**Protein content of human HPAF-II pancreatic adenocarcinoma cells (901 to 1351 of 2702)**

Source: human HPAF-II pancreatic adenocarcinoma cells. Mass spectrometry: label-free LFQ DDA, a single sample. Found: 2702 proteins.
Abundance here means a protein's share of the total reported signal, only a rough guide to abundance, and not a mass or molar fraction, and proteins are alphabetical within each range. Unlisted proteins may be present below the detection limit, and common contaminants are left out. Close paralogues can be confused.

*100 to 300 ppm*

• ABCD3
• ABHD11
• ABRACL
• ACIN1
• ACP1
• ACTL6A
• ACTR1A
• AGPS
• AIMP2
• AIP
• AKR7A2
• ALCAM
• ALYREF
• ANP32E
• AP2A1
• ARFIP1
• ATP5PD
• ATP5PF
• ATXN2L
• BAG6
• BUB3
• CD44
• CD47
• CGN
• CHD4
• CLTA
• CLTB
• COX17
• COX6A1
• CPNE1
• CSNK2B
• CTSA
• CYB5R3
• CYFIP1
• CYP2S1
• DBN1
• DCTN2
• DKC1
• DLAT
• DTX3L
• DTYMK
• ECI1
• EHD4
• EIF1
• EIF1AX/EIF1AY
• EIF3H
• EIF3M
• EML4
• EPHA2
• ERAP2
• ERP44
• EWSR1
• FKBP10
• FXR1
• G3BP2
• GFUS
• GMFB
• GNE
• GRN
• H1-2
• HDAC1
• HMOX2
• HNRNPDL
• HNRNPH2
• HUWE1
• IARS2
• ITGAV
• ITGB6
• KLC1
• KPNA2
• LACTB2
• LAMC2
• LONP1
• LPP
• LYPLA2
• MANF
• MARCKSL1
• MAT2B
• MCM3
• MCM5
• MCM6
• MGST3
• MLPH
• MT-CO2
• MYDGF
• NEDD8
• NMI
• NOLC1
• NOMO2/NOMO3
• NUDT21
• NUP93
• OAS1
• OSBP
• PACSIN2
• PAFAH1B1
• PAFAH1B3
• PDAP1
• PDCD5
• PGAM5
• PNPT1
• PPP1CB
• PPP1R12A
• PSMB5
• PSMB8
• PSMD10
• PSMD5
• PSMD7
• PSPC1
• RAB14
• RAB5C
• RBM39
• RNF213
• ROCK2
• RPL19
• RPL28
• RPL35A
• RPL39P5/RPL39
• RPS23
• RPS6
• RTN3
• SAMD9
• SAR1A
• SARS1
• SDHB
• SEC13
• SEC22B
• SEC23A
• SEC61A1
• SF1
• SF3A3
• SLC7A5
• SMC1A
• SMC3
• SNRPA1
• SNRPD3
• SQSTM1
• SRP9
• SRPK1
• SSR1
• STK39
• STMN1
• STXBP2
• TARDBP
• TCEA1
• TFG
• THOP1
• TIMM13
• TMT1B
• TNKS1BP1
• TOMM70
• TPM2
• TRA2B
• TUBB6
• TWF2
• TXNDC12
• UBA6
• UBE2D2
• UBE2K
• UBE2L3
• UCHL3
• UQCRH
• USP5
• VAMP8
• VBP1
• VILL
• VPS26A
• VPS4B
• ZNF185
• ZNRD2

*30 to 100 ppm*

• ACBD3
• ACOT7
• ADI1
• ADK
• ADRM1
• AHCYL1
• AK1
• AKAP12
• ALDH16A1
• ALDH7A1
• ALDOC
• AP1G1
• AP2M1
• API5
• ARF6
• ATAD3A
• ATP1B3
• ATP5ME
• ATP6V1A
• ATXN10
• BCCIP
• BID
• BLVRA
• BZW2
• CAMK2D
• CAT
• CBX5
• CCDC6
• CD151
• CD9
• CDA
• CDC5L
• CERS2
• CHCHD3
• CIAPIN1
• CKAP5
• CLINT1
• CNP
• COPS3
• COPZ1
• COQ6
• COX6B1
• COX6C
• COX7A2
• CPSF6
• CTBP1
• CTSC
• CTSZ
• CUL4B
• CYB5A
• CYCS
• CYRIB
• DCTN1
• DDX19A
• DDX23
• DDX42
• DDX46
• DHCR7
• DNAJC8
• DNPH1
• DSC2
• DUT
• DYNC1LI2
• DYNLRB1/DYNLRB2
• EDC4
• EDF1
• EEF1A2
• EIF3J
• EIF4A2
• EIF4E
• ELOVL1
• EMD
• EPS8
• EPS8L3
• ERLIN2
• ETHE1
• FAF2
• FAM162A
• FAM50A
• FBLIM1
• FBLN1
• FKBP2
• FLII
• GATD3
• GBP1
• GCLC
• GET3
• GFM1
• GNAI3
• GNG12
• GNPDA1
• GORASP2
• GPS1
• GRHPR
• GSPT2
• HADH
• HEXB
• HINT2
• HK1
• HM13
• HMGB3
• HMGN1
• HPCAL1
• HTATIP2
• IFI16
• IFI35
• INPP4B
• IRF2BP2
• ITGA3
• JPT2
• KIF13B
• LRBA
• LRRC47
• LSM2
• LYPLA1
• M6PR
• MAGOH
• MAOB
• MAP2K2
• MAPK1
• MCCC2
• MDK
• MESD
• METAP1
• MIX23
• MLEC
• MOV10
• MRPL12
• MTDH
• MTREX
• MUC13
• MYG1
• NAA15
• NAP1L4
• NAXE
• NCKAP1
• NDRG1
• NDUFA4
• NDUFS1
• NIPSNAP1
• NPC2
• NSDHL
• NSF
• NT5C2
• NT5C3A
• NUDCD1
• NUDT4
• OAT
• OCIAD1
• OPA1
• PABPC4
• PABPN1/BCL2L2
• PARP4
• PCYT1A
• PDCD6
• PDXDC1
• PFDN1
• PFDN5
• PFDN6
• PGM2
• PHF5A
• PHF6
• PHGDH
• PICALM
• PKN2
• PLCB3
• PLOD3
• PLPBP
• PLSCR1
• PLXNB2
• PML
• PMM2
• PNN
• PNPO
• POFUT1
• PPIF
• PPP1R7
• PRKAR2A
• PROCR
• PRPF40A
• PRPF6
• PRRC2C
• PSMB6
• PSMB9
• PSMD14
• PSMD8
• PSMD9
• PSME3
• PTPN1
• PTPN11
• PUS7
• PYCR1
• PYM1
• RAB21
• RAD50
• RBM4
• RBM8A
• RDH11
• RDX
• REEP5
• RER1
• REXO2
• RHOG
• RPA3
• RPL29
• RPL35
• RPL36AL/RPL36A
• RPRD1B
• RTRAF
• SAE1
• SAR1B
• SART3
• SCAMP1
• SCARB2
• SDCBP
• SDF4
• SEC31A
• SEC61B
• SELENBP1
• SERPINB9
• SFXN3
• SH3KBP1
• SKP1
• SLC25A1
• SLC25A11
• SLC25A6
• SLK
• SMARCA5
• SMS
• SNRNP40
• SNRPA
• SNRPB2
• SP100
• SPCS1
• SPCS2
• SPINT1
• SPINT2
• SPTLC1
• SPTLC2
• SRP68
• SRP72
• SRPRA
• SRPRB
• SRSF11
• SRSF9
• SSR4
• STAM
• STK24
• STOML2
• STT3A
• STT3B
• SUCLG1
• SUMF2
• SYPL1
• TAX1BP3
• TCOF1
• TGFBI
• TIAL1
• TICAM2/TMED7
• TIMM9
• TKFC
• TOR1AIP1
• TPD52
• TPM1
• TRMT6
• TSFM
• TST
• UBA2
• UBE2C
• UBE2I
• UBE2M
• UBQLN1
• UBR4
• UCHL5
• UFM1
• UMPS
• UQCRB
• UQCRFS1/UQCRFS1P1
• USP7
• WDR77
• YBX3
• ZC3HAV1